**Lipid composition of mouse C2C12 myoblasts (negative-ion lipidomics)**

C2C12 is a mouse myoblast line used as a model of skeletal muscle precursors. Undifferentiated cells grown in serum-containing medium were collected as untreated controls at several times over a day, and their lipid extracts were profiled by reversed-phase LC-MS/MS in negative ion mode. This mode detects acidic phospholipids such as phosphatidylinositol and phosphatidylserine well, and ceramides and choline lipids as adducts.

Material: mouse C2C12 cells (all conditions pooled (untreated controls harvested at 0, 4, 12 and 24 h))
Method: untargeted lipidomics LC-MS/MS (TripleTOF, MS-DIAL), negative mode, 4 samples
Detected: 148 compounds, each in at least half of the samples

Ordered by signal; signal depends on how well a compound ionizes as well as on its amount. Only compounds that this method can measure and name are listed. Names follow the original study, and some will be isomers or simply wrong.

{"rank": 1, "metabolite": "HexCer 18:1;O2/16:0"}
{"rank": 2, "metabolite": "PI 18:0_20:4"}
{"rank": 3, "metabolite": "PC 16:0_18:1"}
{"rank": 4, "metabolite": "PC 16:0_16:1"}
{"rank": 5, "metabolite": "PC 16:1_18:1"}
{"rank": 6, "metabolite": "Cer 18:1;O2/16:0"}
{"rank": 7, "metabolite": "HexCer 18:1;O2/24:0"}
{"rank": 8, "metabolite": "SM 18:1;O2/16:0"}
{"rank": 9, "metabolite": "PC 18:1_18:1"}
{"rank": 10, "metabolite": "PC 16:0_16:0"}
{"rank": 11, "metabolite": "PI 18:0_20:3"}
{"rank": 12, "metabolite": "PC O-18:1/16:0"}
{"rank": 13, "metabolite": "PC 14:0_16:0"}
{"rank": 14, "metabolite": "Cer 18:1;O2/24:0"}
{"rank": 15, "metabolite": "PE 18:0_20:4"}
{"rank": 16, "metabolite": "PE O-16:1/22:5"}
{"rank": 17, "metabolite": "Cer 18:1;O2/24:1"}
{"rank": 18, "metabolite": "PE 18:1_20:4"}
{"rank": 19, "metabolite": "PI 18:1_20:4"}
{"rank": 20, "metabolite": "PE O-16:1/22:6"}
{"rank": 21, "metabolite": "PE O-18:2/22:6"}
{"rank": 22, "metabolite": "LPC 16:0"}
{"rank": 23, "metabolite": "PS 18:0_18:1"}
{"rank": 24, "metabolite": "PC 18:0_18:1"}
{"rank": 25, "metabolite": "PE O-18:2/22:5"}
{"rank": 26, "metabolite": "PE 16:0_20:4"}
{"rank": 27, "metabolite": "PE 16:0_18:1"}
{"rank": 28, "metabolite": "Cer 18:2;O2/16:0"}
{"rank": 29, "metabolite": "LPC 18:0"}
{"rank": 30, "metabolite": "PC 16:0_17:1"}
{"rank": 31, "metabolite": "PI 18:0_18:3"}
{"rank": 32, "metabolite": "PC O-16:0/16:1"}
{"rank": 33, "metabolite": "PE 18:0_18:1"}
{"rank": 34, "metabolite": "PC 16:1_16:1"}
{"rank": 35, "metabolite": "PE 18:0_20:3"}
{"rank": 36, "metabolite": "PE 18:1_18:1"}
{"rank": 37, "metabolite": "PE 18:0_20:5"}
{"rank": 38, "metabolite": "PC O-16:0/16:0"}
{"rank": 39, "metabolite": "HexCer 18:1;O2/24:1"}
{"rank": 40, "metabolite": "SM 18:2;O2/16:0"}
{"rank": 41, "metabolite": "PE O-16:1/20:4"}
{"rank": 42, "metabolite": "PE 18:0_22:6"}
{"rank": 43, "metabolite": "PC 14:0_16:1"}
{"rank": 44, "metabolite": "HexCer 18:2;O2/16:0"}
{"rank": 45, "metabolite": "PI 18:1_18:1"}
{"rank": 46, "metabolite": "GM3 34:1;O2"}
{"rank": 47, "metabolite": "PC 18:1_18:2"}
{"rank": 48, "metabolite": "PC 16:0_18:0"}
{"rank": 49, "metabolite": "PC 18:1_20:4"}
{"rank": 50, "metabolite": "PG 16:0_18:1"}
{"rank": 51, "metabolite": "PC 16:0_20:4"}
{"rank": 52, "metabolite": "PC O-16:0/14:0"}
{"rank": 53, "metabolite": "PE O-16:1/20:5"}
{"rank": 54, "metabolite": "LPC 18:1"}
{"rank": 55, "metabolite": "PE 18:0_22:5"}
{"rank": 56, "metabolite": "PE 16:1_18:1"}
{"rank": 57, "metabolite": "PE O-16:1/18:1"}
{"rank": 58, "metabolite": "PS 16:0_18:1"}
{"rank": 59, "metabolite": "PI 16:0_20:4"}
{"rank": 60, "metabolite": "PI 18:0_22:5"}
{"rank": 61, "metabolite": "PS 18:0_22:5"}
{"rank": 62, "metabolite": "PC 16:0_20:5"}
{"rank": 63, "metabolite": "Cer 18:2;O2/24:1"}
{"rank": 64, "metabolite": "HexCer 18:0;O2/16:0"}
{"rank": 65, "metabolite": "PC O-18:1/18:1"}
{"rank": 66, "metabolite": "PG 18:1_18:1"}
{"rank": 67, "metabolite": "PS 18:1_18:1"}
{"rank": 68, "metabolite": "PE 16:0_16:1"}
{"rank": 69, "metabolite": "PE 16:0_22:6"}
{"rank": 70, "metabolite": "PC 16:0_22:6"}
{"rank": 71, "metabolite": "PS 16:0_16:1"}
{"rank": 72, "metabolite": "PC 18:1_20:5"}
{"rank": 73, "metabolite": "PC 18:1_20:3"}
{"rank": 74, "metabolite": "HexCer 18:1;O2/22:0"}
{"rank": 75, "metabolite": "PC O-16:0/22:5"}
{"rank": 76, "metabolite": "PC O-18:1/16:1"}
{"rank": 77, "metabolite": "PE O-18:1/22:6"}
{"rank": 78, "metabolite": "PE O-18:2/20:5"}
{"rank": 79, "metabolite": "PI 16:0_20:5"}
{"rank": 80, "metabolite": "PC 18:0_20:4"}
{"rank": 81, "metabolite": "PS 18:0_20:4"}
{"rank": 82, "metabolite": "Hex2Cer 34:1;O2"}
{"rank": 83, "metabolite": "PC O-18:0/18:1"}
{"rank": 84, "metabolite": "PC 16:1_17:1"}
{"rank": 85, "metabolite": "PE O-18:2/18:1"}
{"rank": 86, "metabolite": "PI 17:0_20:3"}
{"rank": 87, "metabolite": "PI 18:1_20:5"}
{"rank": 88, "metabolite": "PI 16:0_18:1"}
{"rank": 89, "metabolite": "HexCer 17:1;O2/16:0"}
{"rank": 90, "metabolite": "PC 16:1_18:2"}
{"rank": 91, "metabolite": "PE O-18:1/22:5"}
{"rank": 92, "metabolite": "PS 18:0_20:3"}
{"rank": 93, "metabolite": "PS 18:0_22:6"}
{"rank": 94, "metabolite": "Cholesterol sulfate"}
{"rank": 95, "metabolite": "PC 17:1_18:1"}
{"rank": 96, "metabolite": "SM 18:1;O2/14:0"}
{"rank": 97, "metabolite": "PC 18:0_20:5"}
{"rank": 98, "metabolite": "LPE 18:0"}
{"rank": 99, "metabolite": "HexCer 44:2;O2"}
{"rank": 100, "metabolite": "LPI 18:0"}
{"rank": 101, "metabolite": "PC O-16:0/22:6"}
{"rank": 102, "metabolite": "PC 18:1_22:6"}
{"rank": 103, "metabolite": "PE O-18:1/20:4"}
{"rank": 104, "metabolite": "HexCer 33:1;O2"}
{"rank": 105, "metabolite": "HexCer 18:2;O2/24:1"}
{"rank": 106, "metabolite": "HexCer 16:1;O3/23:0"}
{"rank": 107, "metabolite": "HexCer 18:1;O2/14:0"}
{"rank": 108, "metabolite": "Cer 18:1;O2/23:0"}
{"rank": 109, "metabolite": "PI 16:1_18:1"}
{"rank": 110, "metabolite": "Cer 18:1;O2/14:0"}
{"rank": 111, "metabolite": "PI 18:1_18:2"}
{"rank": 112, "metabolite": "PG 16:1_18:1"}
{"rank": 113, "metabolite": "PE 16:1_20:4"}
{"rank": 114, "metabolite": "PC 15:0_16:0"}
{"rank": 115, "metabolite": "LPE 18:1"}
{"rank": 116, "metabolite": "PG 18:0_18:1"}
{"rank": 117, "metabolite": "PE O-16:1/20:3"}
{"rank": 118, "metabolite": "PC O-16:0/20:5"}
{"rank": 119, "metabolite": "HexCer 18:1;O2/23:0"}
{"rank": 120, "metabolite": "SM 18:1;O2/24:1"}
{"rank": 121, "metabolite": "PC O-16:0/20:4"}
{"rank": 122, "metabolite": "PE O-16:1/22:4"}
{"rank": 123, "metabolite": "Cer 17:1;O2/16:0"}
{"rank": 124, "metabolite": "PI 18:0_18:1"}
{"rank": 125, "metabolite": "PC 14:0_14:0"}
{"rank": 126, "metabolite": "PC O-16:1/16:0"}
{"rank": 127, "metabolite": "Cer 18:2;O2/26:0"}
{"rank": 128, "metabolite": "PC O-18:0/16:0"}
{"rank": 129, "metabolite": "PC O-18:1/20:5"}
{"rank": 130, "metabolite": "PE 16:0_20:3"}
{"rank": 131, "metabolite": "HexCer 44:1;O2"}
{"rank": 132, "metabolite": "PC 18:1_22:5"}
{"rank": 133, "metabolite": "SM 42:3;O2"}
{"rank": 134, "metabolite": "LPI 18:1"}
{"rank": 135, "metabolite": "HexCer 34:2;O2"}
{"rank": 136, "metabolite": "PC 18:0_22:6"}
{"rank": 137, "metabolite": "PC 18:0_20:3"}
{"rank": 138, "metabolite": "PS 16:1_18:1"}
{"rank": 139, "metabolite": "HexCer 36:1;O2"}
{"rank": 140, "metabolite": "PG 18:1_22:6"}
{"rank": 141, "metabolite": "HexCer 43:1;O2"}
{"rank": 142, "metabolite": "LPE 22:6"}
{"rank": 143, "metabolite": "PS 18:0_20:5"}
{"rank": 144, "metabolite": "PE O-18:1/18:1"}
{"rank": 145, "metabolite": "PC 18:0_22:5"}
{"rank": 146, "metabolite": "PC O-18:1/22:5"}
{"rank": 147, "metabolite": "LPE 22:5"}
{"rank": 148, "metabolite": "PI 18:0_20:2"}

PI 18:0_20:4, the typical arachidonate-rich phosphatidylinositol of mammalian cells, ranks near the top together with the common PC species 16:0_18:1 and 16:0_16:1. Hexosylceramide and ceramide with a 16:0 acyl chain are prominent, and ether-linked PE species carrying 22:5 or 22:6 are well represented.